Homo sapiens Sulfotransferase 1B1 (SULT1B1) [O43704]

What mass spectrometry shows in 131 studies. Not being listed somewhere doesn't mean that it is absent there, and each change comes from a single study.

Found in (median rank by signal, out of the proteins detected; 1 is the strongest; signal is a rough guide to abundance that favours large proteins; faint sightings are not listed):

- jejunal enterocytes | rank 370 of 6200 (1 study)
- jejunum | rank 64 of 160 (1 study)
- colon goblet cells | rank 430 of 6800 (1 study)
- ileal surface epithelium | rank 190 of 1100 (1 study)
- jejunal mucosa | rank 500 of 6400 (1 study)
- small intestine epithelium | rank 200 of 890 (1 study)
- ileum | rank 410 of 3500 (1 study)
- colon mucosa | rank 610 of 3700 (4 studies, 440 to 780)
- liver spheroids | rank 850 of 5900 (1 study)
- naive T cells | rank 930 of 5400 (1 study)
- colon | rank 870 of 4400 (7 studies, 640 to 1100)
- terminal ileum | rank 520 of 1500 (1 study)
- brain endothelial cells | rank 1300 of 8500 (1 study)
- aortic endothelial cells | rank 1200 of 6100 (2 studies, 1100 to 1200)
- colorectal tumor | rank 1200 of 6100 (3 studies, 1100 to 3100)
- colorectal adenoma | rank 1100 of 5200 (2 studies, 1000 to 1200)
- neutrophils | rank 920 of 3200 (3 studies, 890 to 1600)
- lung endothelial cells | rank 1600 of 8500 (1 study)
- kidney endothelial cells | rank 1600 of 8500 (1 study)
- duodenum | rank 660 of 1500 (1 study)
- blood neutrophils | rank 1100 of 4000 (7 studies, 930 to 1700)
- umbilical vein endothelial cells | rank 1400 of 5600 (4 studies, 750 to 2200)
- hepatocytes | rank 1100 of 3500 (7 studies, 1000 to 2500)
- aortic smooth muscle cells | rank 1400 of 5300 (1 study)
- coronary artery endothelial cells | rank 1200 of 3900 (4 studies, 750 to 1500)
- ascending colon | rank 940 of 2300 (1 study)
- intestine | rank 970 of 2400 (2 studies, 730 to 1200)
- blood outgrowth endothelial cells | rank 2000 of 8300 (1 study)
- colon organoids | rank 1900 of 7400 (1 study)
- sputum | rank 1100 of 2600 (1 study)
- primary hepatocytes | rank 1600 of 4900 (3 studies, 1000 to 1700)
- cardiac endothelial cells | rank 2200 of 8400 (1 study)
- memory T cells | rank 1800 of 5500 (1 study)
- pancreatic tumor | rank 2200 of 8200 (2 studies, 1900 to 2400)
- brain microvascular endothelial cells | rank 1900 of 6500 (2 studies, 1800 to 2100)
- rectal cancer | rank 1500 of 4000 (1 study)
- transplanted colon organoids | rank 1700 of 4700 (1 study)
- gingival crevicular fluid (Homo sapiens with microbial community) | rank 1200 of 2500 (1 study)
- liver endothelial cells | rank 2300 of 8400 (1 study)
- liver | rank 1800 of 4800 (17 studies, middle half 1500 to 2000)
- proximal colon | rank 1000 of 1600 (1 study)
- hepatocyte spheroids | rank 1500 of 3200 (3 studies, 1300 to 1800)
- pancreas | rank 2200 of 6200 (1 study)
- esophagus | rank 2100 of 5800 (3 studies, 1100 to 3800)
- pancreatic ductal adenocarcinoma xenograft (Homo sapiens with Mus musculus) | rank 1500 of 2800 (1 study)
- endothelial cells | rank 1800 of 4300 (1 study)
- intestinal organoid monolayers (Homo sapiens with microbial community) | rank 2200 of 6300 (1 study)
- coronary artery smooth muscle cells | rank 1800 of 4000 (1 study)
- bronchoalveolar lavage fluid | rank 1900 of 4600 (1 study)
- blood | rank 1700 of 3400 (1 study)
- endothelial colony forming cells | rank 2800 of 8300 (1 study)
- kidney | rank 2100 of 4600 (2 studies, 1400 to 2800)
- dermal lymphatic endothelial cells | rank 2100 of 4600 (1 study)
- Hs 766T cells | rank 1600 of 2700 (1 study)
- umbilical cord blood | rank 1500 of 2200 (1 study)
- CD4+ T cells | rank 1700 of 2700 (1 study)
- pancreatic duct-like organoids | rank 2100 of 4200 (1 study)
- dermal microvascular endothelial cells | rank 2600 of 6500 (1 study)
- pericytes (Homo sapiens with Human immunodeficiency virus 1 with Severe acute respiratory syndrome coronavirus 2) | rank 2700 of 6500 (1 study)
- pericytes | rank 2700 of 6500 (1 study)
- pericytes (Homo sapiens with Severe acute respiratory syndrome coronavirus 2) | rank 2700 of 6500 (1 study)
- low-density neutrophils | rank 1900 of 3100 (1 study)
- peripheral blood mononuclear cells | rank 2700 of 6300 (3 studies, 2100 to 3800)
- CD4+CCR6+ T cells | rank 2500 of 5000 (1 study)
- CD3+ T cells | rank 2000 of 3100 (1 study)
- HUVEC | rank 2900 of 6500 (5 studies, 640 to 3500)
- OE19 cells | rank 2100 of 3200 (1 study)
- monocytes | rank 2400 of 3900 (1 study)
- GP2d cells | rank 3200 of 6200 (1 study)
- liver metastasis | rank 3600 of 7000 (1 study)
- pancreatic stroma | rank 3300 of 5300 (1 study)
- choroid plexus organoids | rank 3700 of 6300 (1 study)
- leukemic stem/progenitor cells | rank 4100 of 7800 (1 study)
- liver sinusoidal endothelial cells | rank 4100 of 6800 (1 study)
- mobilized peripheral blood CD34+ cells | rank 4500 of 8300 (1 study)
- exocrine pancreas parenchyma | rank 4000 of 5900 (1 study)
- induced pluripotent stem cells | rank 4600 of 7300 (1 study)

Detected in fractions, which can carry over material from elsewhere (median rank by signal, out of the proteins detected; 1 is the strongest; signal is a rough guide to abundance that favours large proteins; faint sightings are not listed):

- amniotic fluid, extracellular vesicles | rank 500 of 4100 (2 studies)

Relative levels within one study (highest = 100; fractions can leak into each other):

- hepatocytes 100, Kupffer cells 52, liver sinusoidal endothelial cells 34
- RPMI-8402 cells 100, A3 cells 98, MOLT-13 cells 57, CCRF-CEM cells 35, down to COG-LL-402h cells 5
- HuH-1 cells 100
- terminal ileum 100, proximal colon 30, distal colon 27

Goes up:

- tazemetostat vs DMSO, wild-type HIV-1 infection [human CD4+ T cells infected in vitro with wild-type HIV-1]: 2.6x (n=6)
- differentiated cells vs stem cells [differentiated epithelial cells of human colon organoids grown in vitro vs stem cells of human colon organoids grown in vitro]: 5.6x (n=3)
- goblet cells vs stem cells [goblet cells of human colon organoids grown in vitro vs stem cells of human colon organoids grown in vitro]: 2x (n=3)
- neoplastic parenchyma vs histologically healthy acinar parenchyma [microdissected parenchymal regions of pancreas from pancreatic ductal adenocarcinoma patients]: 4.6x (n=9)
- apical-out suspension culture vs Matrigel culture, both in differentiation medium for 6 days [human jejunal enteroids derived from adult stem cells]: 160x (n=4)
- rosiglitazone vs DMSO (8 days) [in vitro differentiated human SGBS adipocytes]: 1.9x (n=3)
- 10 µM TCBPS vs DMSO (8 days) [in vitro differentiated human SGBS adipocytes]: 2.1x (n=4)

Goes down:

- doxycycline-induced EWSR1-FLI1 knockdown vs untreated [human A673 Ewing sarcoma cells with doxycycline-inducible EWSR1-FLI1 shRNA]: 1.6x (n=3)
- term vs second trimester gestation [extracellular vesicles isolated from human amniotic fluid]: 8.1x (n=6)
- primary colorectal cancer tumour vs normal colon tissue [formalin-fixed paraffin-embedded tissue from colorectal cancer patients]: 2.6x (n=16)
- primary colorectal carcinoma vs normal adjacent mucosa [colon tissue of patients with metastatic colorectal cancer]: 6.6x (n=4)
- colorectal cancer tumor vs adjacent normal tissue [colon tissue from colorectal cancer patients]: 2.6x (n=45)
- colorectal cancer vs adenoma [colorectal carcinoma tissue vs colorectal adenoma tissue]: 2.1x (n=30)
- colorectal adenocarcinoma vs matched benign colonic mucosa [colorectal adenocarcinoma tissue of colorectal cancer patients vs colonic mucosa of colorectal cancer patients]: 6.6x (n=15)
- Crohn's disease vs healthy control [intestinal biopsies (ileum or colon) from newly diagnosed, treatment-naive patients and healthy controls]: 2.3x (n=67)
- hepatocellular carcinoma tumor vs adjacent non-tumor tissue [liver tissue from patients with hepatocellular carcinoma]: 6x (n=124)
- hepatocellular carcinoma tumor vs matched adjacent non-tumor tissue [liver tissue of hepatocellular carcinoma patients]: 5x (n=8)
- liver metastasis vs normal adjacent colon mucosa [liver tissue of patients with metastatic colorectal cancer vs colon tissue of patients with metastatic colorectal cancer]: 9.3x (n=4)
- lymphocyte-rich hepatocellular carcinoma vs adjacent normal tissue [formalin-fixed paraffin-embedded liver tissue from patients with hepatocellular carcinoma]: 3.6x (n=13)
- hepatocellular carcinoma tumor vs adjacent non-tumorous liver [immune cell-depleted cell pellets (tumor, hepatocyte and stromal cells) from liver tissue of patients with hepatocellular carcinoma]: 3x (n=29)

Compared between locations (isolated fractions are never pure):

- MAIT cells vs non-MAIT CD3+ T cells [FACS-sorted T cell populations from peripheral blood of healthy adult volunteers]: quantified only in CD3 T cells (n=3)
- nucleus vs cytosol, resting cells [Homo sapiens CD4+ T cells]: 4.3x lower (n=3)
- membrane/organelle fraction vs cytosol, resting cells [Homo sapiens CD4+ T cells]: 2.6x lower (n=3)
- immortalized HCMEC/D3 cells vs primary HBMVEC [Homo sapiens]: 3.5x lower (n=3)
- hepatic stellate cells vs hepatocytes [Homo sapiens]: quantified only in Hepatocytes (n=3)
- low-density vs normal-density neutrophils, both from G-CSF-treated donors [Homo sapiens]: 5.9x lower (n=6)